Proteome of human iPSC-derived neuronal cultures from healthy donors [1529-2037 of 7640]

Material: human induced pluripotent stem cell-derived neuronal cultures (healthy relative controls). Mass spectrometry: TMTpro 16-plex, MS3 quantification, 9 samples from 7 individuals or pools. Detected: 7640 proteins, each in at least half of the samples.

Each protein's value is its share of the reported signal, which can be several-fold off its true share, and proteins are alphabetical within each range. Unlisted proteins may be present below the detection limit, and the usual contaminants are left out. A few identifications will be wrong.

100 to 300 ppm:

  AAK1
  ABCF2
  ACAA2
  ACBD3
  ACSF2
  ACSL4
  ACTL6A
  ACTR10
  ADK
  ADRM1
  ADSL
  AFAP1
  AFG2A
  AGO2
  AIF1L
  AIMP2
  AIP
  AK4
  AKAP13
  AKAP8
  AKT1
  ALDH16A1
  ALDH1B1
  ALYREF
  AMPD2
  ANKS1A
  ANP32A
  ANP32B
  ANP32E
  ARF3
  ARF4
  ARFGAP1
  ARFGAP3
  ARGLU1
  ARHGAP12
  ARHGAP5
  ARHGDIA
  ARHGEF11
  ARHGEF2
  ARID4B
  ARIH1
  ARMC8
  ARMT1
  ARPC5
  ASAP1
  ATAD1
  ATF7IP
  ATG7
  ATP1B1
  ATP2B1
  ATP5PF
  ATP6V0A1
  ATP6V0D1
  BAX
  BAZ2B
  BLVRA
  BOP1
  BPNT1
  BRIX1
  BTF3L4
  BUB3
  CADM1
  CADM3
  CALD1
  CAPZA1
  CAPZA2
  CBR1
  CCDC47
  CD47
  CDC16
  CDC27
  CDK1
  CDK11B
  CDK5
  CDKN2AIP
  CDV3
  CEBPZ
  CELF1
  CELSR2
  CEMIP2
  CEP250
  CFL2
  CHCHD3
  CHD1
  CHD8
  CHID1
  CHMP2A
  CLTB
  CMPK1
  CMTR1
  CNBP
  CNOT9
  CNTN1
  COG1
  COG3
  COG7
  COLGALT1
  COMT
  CPE
  CPNE1
  CPSF3
  CSNK2A2
  CTNND2
  CTSB
  CTTNBP2NL
  CUL4A
  CUTA
  CYFIP1
  DAP3
  DBI
  DCAF7
  DCTPP1
  DCUN1D1
  DDX27
  DERA
  DFFA
  DHCR24
  DHRS7
  DHX29
  DHX57
  DLG5
  DMAP1
  DNAJC10
  DNAJC3
  DNM3
  DOCK4
  DPF2
  DPM1
  DUSP3
  DYNLRB1
  EDC3
  EEF1A2
  EEF1E1
  EIF2B3
  EIF3F
  EIF3M
  EIF4A1
  EIF4ENIF1
  ELOA
  ELOB
  EMC1
  EP400
  EPB41L3
  EPHA3
  EPHB2
  EPM2AIP1
  EPS15
  ERBIN
  ERGIC1
  ERP44
  EXOC3
  FABP7
  FAF1
  FAF2
  FAM3C
  FAM50A
  FERMT2
  FGD4
  FHL1
  FIP1L1
  FLOT1
  FMN2
  FOXK1
  FOXRED1
  FSD1
  FXR2
  GAA
  GAK
  GATD3B
  GCLC
  GFM1
  GGA1
  GGH
  GIGYF2
  GLB1
  GLMN
  GLUL
  GNAI2
  GNE
  GNL3
  GNS
  GPATCH8
  GPD2
  GPSM1
  GRPEL1
  GSK3B
  GTF2F1
  GTF3C3
  GTF3C5
  GTPBP1
  H1-2
  H1-3
  H1-4
  H6PD
  HACD3
  HADH
  HBS1L
  HDAC1
  HEBP2
  HERC2
  HERC4
  HIBCH
  HMBS
  HMGN1
  HPF1
  HSDL1
  HSPA13
  IGF1R
  ILK
  ILVBL
  INTS13
  IPO4
  IWS1
  JPT1
  KATNAL1
  KDM3A
  KDM5B
  KIF3A
  KIF5A
  KLC4
  KPNA2
  KYAT3
  LARS2
  LAS1L
  LDHA
  LENG8
  LMAN2
  LRCH2
  LRRC4B
  LSM14B
  LSM7
  LTN1
  LYPLA1
  MAGED4
  MAN2B1
  MAP4K4
  MARK3
  MCCC2
  MCTS1
  ME2
  MED12
  MESD
  MORC2
  MRPL37
  MRPL58
  MRPS27
  MRPS9
  MTAP
  MTHFD1L
  MTPN
  MTR
  MVK
  NAA25
  NAA35
  NAA50
  NAE1
  NANS
  NAPA
  NAXE
  NCALD
  NCDN
  NDUFA2
  NDUFB11
  NDUFS6
  NDUFV2
  NEDD8
  NELFA
  NELFCD
  NELFE
  NEMF
  NF2
  NIFK
  NIPSNAP1
  NIPSNAP2
  NMD3
  NOP9
  NPC2
  NRCAM
  NRDC
  NT5DC2
  NUCB2
  NUDT5
  NUFIP2
  NUTF2
  NXN
  OS9
  OSBPL1A
  PABPN1
  PAK3
  PANX1
  PBK
  PC
  PCBP2
  PDE4DIP
  PDPR
  PDXDC1
  PELP1
  PFDN1
  PFDN5
  PFKP
  PHC2
  PICALM
  PIK3C3
  PIK3R4
  PIN1
  PITRM1
  PKN2
  PLBD2
  PLRG1
  PLS3
  PLXNA3
  PMVK
  PNPT1
  POLB
  POLD1
  PPIE
  PPIH
  PPIL2
  PPIP5K2
  PPP1R2
  PPP1R8
  PPP3R1
  PPP6C
  PRDM2
  PRKAG1
  PRKAR1A
  PRKAR2B
  PRKRA
  PRPF38B
  PRPSAP2
  PRRC1
  PSMA2
  PSMB6
  PSMD10
  PSMD5
  PSMD7
  PSME2
  PTCD3
  PTGES2
  PTGR1
  PTMA
  PTPRS
  PTRHD1
  PUM1
  QDPR
  RAB1A
  RAB35
  RAB3C
  RAB6B
  RABGGTA
  RABL6
  RAE1
  RALGAPB
  RANBP3
  RAPH1
  RBM15B
  RBM27
  RBM6
  RBM8A
  RBSN
  RFC3
  RHOT1
  RIF1
  RPL15
  RPL22
  RPL27
  RPL27A
  RPL29
  RPL30
  RPL32
  RPL35
  RTCA
  RUFY1
  SAMM50
  SAR1A
  SARS2
  SCAF1
  SCAPER
  SCYL1
  SDK2
  SEC24A
  SEL1L
  SELENBP1
  SENP3
  SEPHS1
  SEPTIN5
  SEPTIN6
  SESTD1
  SETDB1
  SF3A2
  SF3B6
  SH3GLB2
  SHTN1
  SLC12A2
  SLC16A1
  SLC25A11
  SLC25A12
  SLC27A4
  SLC39A10
  SLIRP
  SLMAP
  SMAD4
  SMARCE1
  SMC5
  SNAP25
  SNAP91
  SNCA
  SNF8
  SNRNP40
  SNRPA
  SNRPG
  SORD
  SPECC1L
  SPEN
  SPTLC1
  SRP14
  SRPK2
  SRPRB
  SRSF4
  SRSF7
  STAG1
  STAT1
  STAU1
  STRN
  STRN3
  STX12
  STX1B
  STX7
  SUMO2
  SUN2
  SUPV3L1
  SWAP70
  SYAP1
  TAB1
  TAF15
  TBC1D13
  TBC1D9B
  TCF20
  TERF2
  TERF2IP
  TFCP2
  THOC3
  THOC5
  TKFC
  TLN2
  TM9SF3
  TMED9
  TMOD2
  TMPO
  TMX3
  TNPO2
  TPD52L2
  TRAPPC3
  TRAPPC8
  TRIM36
  TRIM71
  TSC22D1
  TSFM
  TSN
  TSR1
  TUBB2B
  TUBB4A
  TUBGCP3
  TXNDC12
  TXNL1
  U2AF1
  UBA3
  UBE4A
  UBE4B
  UBXN1
  UBXN7
  UFD1
  UNC45A
  UNK
  UPF2
  UQCRB
  VAV2
  VGF
  VPS11
  VPS13A
  VPS18
  VPS35L
  VPS45
  VPS4A
  VPS4B
  VPS50
  VPS8
  WASHC5
  WDFY3
  WDR33
  WDR37
  WDR48
  WDR5
  WDR70
  WDR82
  WIZ
  WTAP
  XPC
  XRCC1
  YY1
  ZC3H11A
  ZC3H13
  ZC3H14
  ZMPSTE24
  ZNF280C
  ZNF451
  ZPR1
  ZRANB2
  ZYX